TRF2 chromatin immunoprecipitation–mass spectrometry in mouse R1E embryonic stem cells

Crosslinked chromatin from mouse R1E embryonic stem cells was immunoprecipitated with an antibody against the telomere-binding protein TRF2 and compared with a non-specific rabbit IgG pull-down. TRF2 is part of shelterin, the six-subunit complex that caps telomeres. Mice have two POT1 paralogues, Pot1a and Pot1b.

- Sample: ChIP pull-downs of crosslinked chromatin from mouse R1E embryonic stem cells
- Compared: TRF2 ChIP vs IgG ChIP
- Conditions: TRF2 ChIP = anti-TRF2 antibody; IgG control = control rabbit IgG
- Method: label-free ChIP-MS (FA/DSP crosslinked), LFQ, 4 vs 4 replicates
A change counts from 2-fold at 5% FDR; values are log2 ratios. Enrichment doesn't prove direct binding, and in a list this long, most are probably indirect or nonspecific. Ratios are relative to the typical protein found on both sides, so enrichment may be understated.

Of 1287 proteins tested, 183 were enriched.

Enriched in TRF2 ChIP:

| gene | protein | log2 fold change | consistent replicates | q |
| --- | --- | --- | --- | --- |
| Terf2 | Telomeric repeat-binding factor | +12.8 | 4/4 | 5e-12 |
| Terf1 | Telomeric repeat-binding factor 1 | +11.1 | 4/4 | 3e-08 |
| Pot1 | Protection of telomeres protein 1 | +9.4 | 4/4 | 4e-11 |
| Terf2ip | Telomeric repeat-binding factor 2-interacting protein 1 | +8.5 | 4/4 | 1e-11 |
| Acap2 | Arf-GAP with coiled-coil, ANK repeat and PH domain-containing protein 2 | +8.2 | 4/4 | 4e-08 |
| Tjp2 | Tight junction protein 2 | +8.0 | 4/4 | 1e-11 |
| Sec16a | Protein transport protein Sec16A | +7.8 | 4/4 | 2e-06 |
| Cobl | Protein cordon-bleu | +7.5 | 4/4 | 5e-10 |
| Cul7 | Cullin-7 | +7.0 | 4/4 | 2e-08 |
| Arhgef11 | Rho guanine nucleotide exchange factor 11 | +6.6 | 4/4 | 1e-07 |
| Rbbp8 | DNA endonuclease RBBP8 | +6.5 | 4/4 | 1e-10 |
| Paxip1 | PAX-interacting protein 1 | +6.3 | 4/4 | 2e-09 |
| Cep170 | Centrosomal protein of 170 kDa | +6.1 | 4/4 | 2e-07 |
| Dpysl2 | Dihydropyrimidinase-related protein 2 | +6.1 | 4/4 | 5e-07 |
| Son | Protein SON | +6.0 | 4/4 | 1e-09 |
| Iqgap2 | Ras GTPase-activating-like protein IQGAP2 | +5.7 | 4/4 | 2e-08 |
| Pdzd8 | PDZ domain-containing protein 8 | +5.7 | 4/4 | 3e-05 |
| Kif5a | Kinesin heavy chain isoform 5A | +5.6 | 4/4 | 1e-10 |
| Zkscan3 | Zinc finger protein with KRAB and SCAN domains 3 | +5.6 | 4/4 | 1e-05 |
| Prpf40a | Pre-mRNA-processing factor 40 homolog A | +5.1 | 4/4 | 1e-08 |
| Golga5 | Golgin subfamily A member 5 | +5.0 | 4/4 | 1e-07 |
| Kif20b | Kinesin-like protein KIF20B | +4.8 | 4/4 | 4e-09 |
| Tpr | Nucleoprotein TPR | +4.8 | 4/4 | 1e-11 |
| Rfx1 | MHC class II regulatory factor RFX1 | +4.8 | 4/4 | 2e-05 |
| Skt | Sickle tail protein | +4.5 | 4/4 | 1e-06 |
| Far1 | Fatty acyl-CoA reductase 1 | +4.2 | 4/4 | 3e-07 |
| Clip1 | CAP-Gly domain-containing linker protein 1 | +4.1 | 4/4 | 3e-06 |
| Mad1l1 | Mitotic spindle assembly checkpoint protein MAD1 | +4.1 | 4/4 | 0.0003 |
| Cdca8 | Borealin | +4.0 | 4/4 | 6e-07 |
| Dnm2 | Dynamin-2 | +4.0 | 4/4 | 8e-09 |
| Incenp | Inner centromere protein | +3.9 | 4/4 | 4e-08 |
| Txlna | Alpha-taxilin | +3.9 | 4/4 | 2e-09 |
| Orc1 | Origin recognition complex subunit 1 | +3.7 | 4/4 | 2e-08 |
| Acaa1a/Acaa1b | 3-ketoacyl-CoA thiolase A, peroxisomal | +3.6 | 4/4 | 1e-08 |
| Zfp57 | Zinc finger protein 57 | +3.6 | 4/4 | 2e-06 |
| Nme2 | Nucleoside diphosphate kinase B | +3.5 | 4/4 | 1e-09 |
| Ranbp2 | E3 SUMO-protein ligase RanBP2 | +3.4 | 4/4 | 2e-09 |
| Aurkb | Aurora kinase B | +3.3 | 4/4 | 3e-05 |
| Cpsf6 | Cleavage and polyadenylation specificity factor subunit 6 | +3.1 | 4/4 | 6e-09 |
| Luc7l3 | Luc7-like protein 3 | +3.0 | 4/4 | 2e-07 |
| Rbm25 | RNA-binding protein 25 | +3.0 | 4/4 | 1e-08 |
| Srcin1 | SRC kinase signaling inhibitor 1 | +3.0 | 4/4 | 0.0001 |
| Ctc1 | CST complex subunit CTC1 | +3.0 | 4/4 | 7e-06 |
| Spdl1 | Protein Spindly | +2.9 | 4/4 | 0.0001 |
| Las1l | Ribosomal biogenesis protein LAS1L | +2.8 | 4/4 | 7e-07 |
| Tjp1 | Tight junction protein 1 | +2.7 | 4/4 | 6e-09 |
| Phf3 | PHD finger protein 3 | +2.7 | 4/4 | 0.0002 |
| Zc3hc1 | Zinc finger C3HC-type protein 1 | +2.7 | 4/4 | 2e-05 |
| Agps | Alkyldihydroxyacetonephosphate synthase, peroxisomal | +2.6 | 4/4 | 2e-06 |
| Paf1 | RNA polymerase II-associated factor 1 homolog | +2.4 | 4/4 | 3e-06 |
| Pnn | Pinin | +2.3 | 4/4 | 2e-07 |
| Ube4b | Ubiquitin conjugation factor E4 B | +2.3 | 4/4 | 6e-05 |
| Dynll1/Dynll2 | Dynein light chain 1, cytoplasmic | +2.3 | 4/4 | 3e-06 |
| Mfap1b/Mfap1a | Microfibrillar-associated protein 1B | +2.3 | 4/4 | 6e-06 |
| Preb | Guanine nucleotide-exchange factor SEC12 | +2.2 | 4/4 | 2e-05 |
| Rex2 | Reduced expression 2 | +2.2 | 4/4 | 3e-05 |
| Nup107 | Nuclear pore complex protein Nup107 | +2.1 | 4/4 | 4e-07 |
| Nat10 | RNA cytidine acetyltransferase | +2.1 | 4/4 | 5e-08 |
| Ctbp2 | C-terminal-binding protein 2 | +2.1 | 4/4 | 1e-07 |
| Eif4b | Eukaryotic translation initiation factor 4B | +2.0 | 4/4 | 2e-06 |
| Rnps1 | RNA-binding protein with serine-rich domain 1 | +2.0 | 4/4 | 1e-06 |
| Eed | Polycomb protein EED | +2.0 | 4/4 | 2e-07 |
| Trim28 | Transcription intermediary factor 1-beta | +2.0 | 4/4 | 6e-08 |
| Kif2a | Kinesin-like protein KIF2A | +1.9 | 4/4 | 2e-06 |
| Ncbp1 | Nuclear cap-binding protein subunit 1 | +1.9 | 4/4 | 1e-05 |
| Supv3l1 | ATP-dependent RNA helicase SUPV3L1, mitochondrial | +1.9 | 4/4 | 0.0001 |
| Ckap2 | Cytoskeleton-associated protein 2 | +1.9 | 4/4 | 1e-05 |
| Canx | Calnexin | +1.9 | 4/4 | 1e-05 |
| Acin1 | Apoptotic chromatin condensation inducer in the nucleus | +1.8 | 4/4 | 3e-07 |
| Luc7l | Putative RNA-binding protein Luc7-like 1 | +1.8 | 4/4 | 9e-06 |
| Hprt1 | Hypoxanthine-guanine phosphoribosyltransferase | +1.8 | 4/4 | 8e-05 |
| Cdk11b | Cyclin-dependent kinase 11B | +1.8 | 4/4 | 0.001 |
| Kri1 | Protein KRI1 homolog | +1.7 | 4/4 | 5e-05 |
| Rsrc2 | Arginine/serine-rich coiled-coil protein 2 | +1.7 | 4/4 | 2e-05 |
| Sap18 | Histone deacetylase complex subunit SAP18 | +1.7 | 4/4 | 3e-05 |
| Atrx | Transcriptional regulator ATRX | +1.7 | 4/4 | 6e-06 |
| Rbm15 | RNA-binding protein 15 | +1.7 | 4/4 | 5e-05 |
| Gm6710 | Predicted gene 14391 | +1.7 | 4/4 | 4e-05 |
| Pacsin2 | Protein kinase C and casein kinase substrate in neurons protein 2 | +1.7 | 4/4 | 0.0001 |
| Ezh2 | Histone-lysine N-methyltransferase EZH2 | +1.7 | 4/4 | 4e-05 |
| Cfdp1 | Craniofacial development protein 1 | +1.7 | 4/4 | 0.0001 |
| Tpx2 | Targeting protein for Xklp2 | +1.6 | 4/4 | 3e-06 |
| Srsf11 | Serine and arginine-rich splicing factor 11 | +1.6 | 4/4 | 1e-05 |
| Nudt21 | Cleavage and polyadenylation specificity factor subunit 5 | +1.6 | 4/4 | 1e-05 |
| Rest | RE1-silencing transcription factor | +1.5 | 4/4 | 0.002 |
| Prpf38a | Pre-mRNA-splicing factor 38A | +1.5 | 4/4 | 2e-05 |
| Ube2m | NEDD8-conjugating enzyme Ubc12 | +1.5 | 4/4 | 2e-06 |
| Srsf3 | Serine/arginine-rich splicing factor 3 | +1.5 | 4/4 | 5e-05 |
| Cbx5 | Chromobox protein homolog 5 | +1.5 | 4/4 | 0.002 |
| Sgo2a | Shugoshin 2A | +1.5 | 4/4 | 4e-05 |
| Ctnnbl1 | Beta-catenin-like protein 1 | +1.5 | 3/3 | 0.01 |
| Srsf6 | Serine/arginine-rich splicing factor 6 | +1.5 | 4/4 | 1e-05 |
| Tra2b | Transformer-2 protein homolog beta | +1.5 | 4/4 | 0.0004 |
| Luc7l2 | Putative RNA-binding protein Luc7-like 2 | +1.5 | 4/4 | 0.0009 |
| Orc2 | Origin recognition complex subunit 2 | +1.5 | 4/4 | 0.0009 |
| Srsf5 | Serine/arginine-rich splicing factor 5 | +1.5 | 4/4 | 3e-06 |
| Cpsf7 | Cleavage and polyadenylation specificity factor subunit 7 | +1.4 | 4/4 | 0.0006 |
| Rbm26 | RNA-binding protein 26 | +1.4 | 4/4 | 0.0005 |
| Rbbp6 | E3 ubiquitin-protein ligase RBBP6 | +1.4 | 4/4 | 0.01 |
| Cbx3 | Chromobox protein homolog 3 | +1.4 | 4/4 | 9e-06 |
| Puf60 | Poly(U)-binding-splicing factor PUF60 | +1.4 | 4/4 | 7e-05 |
| Ythdf2 | YTH domain-containing family protein 2 | +1.3 | 4/4 | 7e-07 |
| Kif14 | Kinesin-like protein KIF14 | +1.3 | 4/4 | 0.0003 |
| Srsf7 | Serine/arginine-rich splicing factor 7 | +1.3 | 4/4 | 7e-07 |
| Rbm27 | RNA-binding protein 27 | +1.3 | 4/4 | 4e-05 |
| Srsf2 | Serine/arginine-rich splicing factor 2 | +1.3 | 4/4 | 1e-05 |
| Lasp1 | LIM and SH3 domain protein 1 | +1.3 | 4/4 | 0.0005 |
| Pml | Protein PML | +1.3 | 4/4 | 2e-06 |
| Arglu1 | Arginine and glutamate-rich protein 1 | +1.3 | 4/4 | 0.002 |
| LRWD1 | Leucine-rich repeat and WD repeat-containing protein 1 | +1.3 | 4/4 | 1e-05 |
| Trim24 | Transcription intermediary factor 1-alpha | +1.3 | 4/4 | 1e-05 |
| Ccdc88a | Girdin | +1.3 | 4/4 | 2e-05 |
| Srpk1 | SRSF protein kinase 1 | +1.2 | 4/4 | 1e-05 |
| Ythdf3 | YTH domain-containing family protein 3 | +1.2 | 4/4 | 1e-05 |
| Gstp1 | Glutathione S-transferase P 1 | +1.2 | 4/4 | 0.002 |
| Bclaf1 | Bcl-2-associated transcription factor 1 | +1.2 | 4/4 | 0.0001 |
| Ddx41 | Probable ATP-dependent RNA helicase DDX41 | +1.2 | 4/4 | 0.0002 |
| Srsf10 | Serine/arginine-rich splicing factor 10 | +1.2 | 4/4 | 1e-05 |
| Arih2 | E3 ubiquitin-protein ligase ARIH2 | +1.2 | 4/4 | 0.002 |
| U2af2 | Splicing factor U2AF 65 kDa subunit | +1.2 | 4/4 | 6e-06 |
| Tra2a | Transformer-2 protein homolog alpha | +1.2 | 4/4 | 0.0001 |
| Ddx46 | Probable ATP-dependent RNA helicase DDX46 | +1.2 | 4/4 | 7e-06 |
| Pias4 | E3 SUMO-protein ligase PIAS4 | +1.2 | 4/4 | 2e-05 |
| Rbm39 | RNA-binding protein 39 | +1.2 | 4/4 | 2e-05 |
| Adnp | Activity-dependent neuroprotector homeobox protein | +1.2 | 4/4 | 0.0003 |
| Emsy | BRCA2-interacting transcriptional repressor EMSY | +1.2 | 4/4 | 0.002 |
| Fhl3 | Four and a half LIM domains protein 3 | +1.1 | 4/4 | 0.0004 |
| Kif20a | Kinesin-like protein KIF20A | +1.1 | 4/4 | 7e-06 |
| Cit | Citron Rho-interacting kinase | +1.1 | 4/4 | 0.0006 |
| C3 | Complement C3 | +1.1 | 4/4 | 0.002 |
| Znf207 | BUB3-interacting and GLEBS motif-containing protein ZNF207 | +1.1 | 4/4 | 5e-05 |
| Ppig | Peptidyl-prolyl cis-trans isomerase G | +1.1 | 4/4 | 0.0006 |
| Srsf1 | Serine/arginine-rich splicing factor 1 | +1.1 | 4/4 | 0.0002 |
| Ythdc1 | YTH domain-containing protein 1 | +1.1 | 4/4 | 0.02 |
| Tnpo3 | Transportin-3 | +1.1 | 4/4 | 0.0003 |
| Safb2 | Scaffold attachment factor B2 | +1.1 | 4/4 | 0.002 |
| Sart1 | U4/U6.U5 tri-snRNP-associated protein 1 | +1.1 | 4/4 | 0.001 |
| Jade1 | Protein Jade-1 | +1.1 | 4/4 | 1e-05 |
| Esf1 | ESF1 homolog | +1.1 | 4/4 | 0.0001 |
| Rbm8a | RNA-binding protein 8A | +1.1 | 4/4 | 3e-05 |
| Pin1 | Peptidyl-prolyl cis-trans isomerase NIMA-interacting 1 | +1.0 | 4/4 | 2e-05 |
| Snrnp70 | U1 small nuclear ribonucleoprotein 70 kDa | +1.0 | 4/4 | 0.0001 |
| Srrt | Serrate RNA effector molecule homolog | +1.0 | 4/4 | 0.0004 |
| Ptrh2 | Peptidyl-tRNA hydrolase 2, mitochondrial | +1.0 | 4/4 | 0.0002 |
| U2af1 | Splicing factor U2AF 35 kDa subunit | +1.0 | 4/4 | 0.0004 |

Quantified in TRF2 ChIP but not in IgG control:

| gene | protein | replicates detected |
| --- | --- | --- |
| Pot1b | Protection of telomeres protein 1 | 4/4 |
| Usf1 | Upstream stimulatory factor 1 | 4/4 |
| Pagr1a | PAXIP1-associated glutamate-rich protein 1A | 4/4 |
| Bcorl1 | BCL-6 corepressor-like protein 1 | 4/4 |
| Crmp1 | Dihydropyrimidinase-related protein 1 | 4/4 |
| Tinf2 | TERF1-interacting nuclear factor 2 | 4/4 |
| Acd | Adrenocortical dysplasia protein | 4/4 |
| Pecam1 | Platelet endothelial cell adhesion molecule | 4/4 |
| Uaca | Uveal autoantigen with coiled-coil domains and ankyrin repeats | 4/4 |
| Nme1 | Nucleoside diphosphate kinase A | 4/4 |
| Cbx1 | Chromobox protein homolog 1 | 4/4 |
| Arhgef25 | Rho guanine nucleotide exchange factor 25 | 4/4 |
| Smndc1 | Survival of motor neuron-related-splicing factor 30 | 4/4 |
| Megf8 | Multiple epidermal growth factor-like domains protein 8 | 4/4 |
| Srebf1 | Sterol regulatory element-binding protein 1 | 4/4 |
| Pex7 | Peroxisomal targeting signal 2 receptor | 4/4 |
| Smap1 | Stromal membrane-associated protein 1 | 4/4 |
| Fsaf1 | 40S small subunit processome assembly factor 1 | 4/4 |
| Ppil1 | Peptidyl-prolyl cis-trans isomerase-like 1 | 4/4 |
| Srek1 | Splicing regulatory glutamine/lysine-rich protein 1 | 4/4 |
| Rtn4 | Reticulon-4 | 4/4 |
| Rfx2 | DNA-binding protein RFX2 | 4/4 |
| Hira | Protein HIRA | 4/4 |
| Spag5 | Sperm-associated antigen 5 | 4/4 |
| Acbd5 | Acyl-CoA-binding domain-containing protein 5 | 4/4 |
| Dclre1b | 5' exonuclease Apollo | 4/4 |
| Dcakd | Dephospho-CoA kinase domain-containing protein | 4/4 |
| Znf568 | Zinc finger protein 568 | 4/4 |
| Zfp808 | Zinc finger protein 808 | 4/4 |
| Sacs | Sacsin | 4/4 |
| Nrf1 | Nuclear respiratory factor 1 | 4/4 |
| Plod1 | Procollagen-lysine,2-oxoglutarate 5-dioxygenase 1 | 4/4 |
| Aldh16a1 | Aldehyde dehydrogenase family 16 member A1 | 4/4 |
| Mov10l1 | RNA helicase Mov10l1 | 4/4 |
| Sass6 | Spindle assembly abnormal protein 6 homolog | 4/4 |
| Epn2 | Epsin-2 | 4/4 |
| Ice1 | Little elongation complex subunit 1 | 4/4 |
| Scp2 | Sterol carrier protein 2 | 4/4 |

Every shelterin subunit was enriched: Terf2, Terf1, Tinf2, Terf2ip (RAP1), Acd (TPP1) and both Pot1 (Pot1a) and Pot1b. The DNA-end-resection factor Rbbp8 (CtIP) was also enriched. Proteins with no known telomere role, such as the secretory-pathway protein Sec16a, also rank highly, which may reflect cross-reactivity of the antibody rather than telomere association.